## Birc2 Baculoviral IAP repeat-containing protein 2, Mus musculus

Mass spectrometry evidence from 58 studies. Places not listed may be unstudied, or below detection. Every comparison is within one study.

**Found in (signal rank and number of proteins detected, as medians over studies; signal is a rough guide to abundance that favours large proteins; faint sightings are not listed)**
- naive CD4+ T cells: rank 1300 of 4500 (1 study)
- colon: rank 2400 of 7500 (1 study)
- T-cell blasts: rank 1800 of 4100 (1 study)
- reticulocytes: rank 1500 of 2500 (1 study)
- γδT17 cells: rank 2400 of 6100 (1 study)
- B cells: rank 2900 of 6800 (2 studies, 1600 to 4100)
- CD8+ T cells: rank 3400 of 7100 (3 studies, 3200 to 5000)
- round spermatids: rank 3200 of 6100 (2 studies, 3000 to 3500)
- lymph node T cells: rank 3500 of 7000 (1 study)
- lung fibroblasts: rank 3800 of 7100 (1 study)
- CD4+ T cells: rank 3900 of 7200 (4 studies, 2500 to 4600)
- activated B cells: rank 4100 of 7800 (2 studies)
- retina: rank 4300 of 7300 (1 study)
- Th17 cells: rank 3900 of 6000 (1 study)
- Hepa 1-6 cells: rank 4400 of 7800 (1 study)
- testis: rank 4700 of 8600 (3 studies, 2900 to 5100)
- brain: rank 5000 of 9400 (3 studies, 4900 to 5600)
- pancreatic islets: rank 4800 of 8500 (2 studies, 4000 to 5500)
- pancreatic cancer cells: rank 4500 of 7100 (1 study)
- spinal cord: rank 4500 of 6900 (1 study)
- embryonic fibroblasts: rank 4800 of 7700 (1 study)
- spermatocytes: rank 4600 of 7000 (1 study)
- MIN6 cells: rank 5100 of 8300 (1 study)
- spinal cord macrophages: rank 5100 of 8400 (1 study)
- thymus: rank 5000 of 8000 (1 study)
- T cells: rank 4800 of 7400 (1 study)
- subcutaneous adipose tissue: rank 5200 of 8700 (1 study)
- striatum: rank 5300 of 8800 (1 study)
- spermatogonia: rank 5000 of 7300 (1 study)
- cerebral cortex: rank 5500 of 8600 (1 study)
- podocytes: rank 5100 of 7400 (1 study)
- lung: rank 5700 of 9100 (3 studies, 4200 to 5800)
- visceral adipose tissue: rank 5600 of 8700 (1 study)
- thoracic aorta: rank 5300 of 7900 (1 study)
- glomeruli: rank 5900 of 9700 (1 study)
- posterior presomitic mesoderm: rank 5300 of 7800 (1 study)
- primary neurons: rank 5800 of 9200 (1 study)
- liver: rank 6500 of 9700 (2 studies, 6000 to 7100)

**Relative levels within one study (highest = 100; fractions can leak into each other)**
- fractions of neural stem cells: cytosol 100, whole 56, nucleus 15

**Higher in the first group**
- decellularized extracellular matrix of colon from mice; DSS colitis day 10 vs healthy: 1.6-fold (n=5)
- testes of adult mice; Mov10l1 conditional knockout vs littermate control: 2.6-fold (n=5)

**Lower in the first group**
- primary B cells from mouse lymph nodes; activated vs naive: 2.1-fold (n=3)
- EpCAM+ colonic epithelial cells sorted from distal colon of C57BL/6 mice; wild-type C. rodentium-attached cells (6 dpi) vs uninfected: 2.3-fold (n=3)
- EpCAM+ colonic epithelial cells sorted from distal colon of C57BL/6 mice; CRM12 C. rodentium-attached cells (6 dpi) vs uninfected: 2.4-fold (n=3)
- intestinal epithelial cells isolated from the colon of mice; wild-type Citrobacter rodentium infection vs uninfected: 1.4-fold (n=2)

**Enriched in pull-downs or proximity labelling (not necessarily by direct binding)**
- Strep-Tactin pull-downs from LPS-expanded primary splenic B cells of mice; hCD40-OST pull-down vs wild-type untagged control, both stimulated with anti-CD40 antibody for 30 s: 3.8-fold (n=3)
- anti-HA pull-downs from immortalized mouse embryonic fibroblasts; LysoTag lysosome IP vs mock IP, wild-type VPS35: quantified only in WT lysosome IP (n=6)

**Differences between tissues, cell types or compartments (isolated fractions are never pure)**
- mouse neural stem cells; nucleus vs whole cell input: 3.6-fold lower (n=4)
- mouse neural stem cells; nucleus vs cytosol: 6.2-fold lower (n=4)
- Mus musculus T-cell blasts; TIS vs parental cell lysate: quantified only in CD4 T cells (n=3)
- Mus musculus T-cell blasts; exosomes vs parental cell lysate: 3.5-fold lower (n=3)
- Mus musculus T-cell blasts; TIS vs parental cell lysate: quantified only in CD8 T cells (n=3)

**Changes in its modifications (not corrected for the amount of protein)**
- S153 phosphorylation (Q62210): mouse 3T3-L1 adipocytes differentiated in culture; insulin (100 nM, 10 min) vs no insulin, in control cells: 7.9-fold higher (n=6)
- S153 phosphorylation (Q62210): mouse 3T3-L1 adipocytes differentiated in culture; insulin (100 nM, 10 min) vs no insulin, in TNF-treated cells: 9.4-fold higher (n=4)
- S153 phosphorylation (Q62210): mouse 3T3-L1 adipocytes differentiated in culture; insulin (100 nM, 10 min) vs no insulin, in antimycin A-treated cells: 5.8-fold higher (n=4)
- S153 phosphorylation (Q62210): mouse Ba/F3 pro-B cells expressing JAK2; JAK2 V617F vs wild-type JAK2, both untreated: quantified only in V617F untreated (n=4)
- S98 phosphorylation (Q62210): hippocampus of adult male C57BL/6N mice; pilocarpine-induced status epilepticus vs mock treatment, both 24 h after, diazepam given to both: 1.4-fold higher (n=4)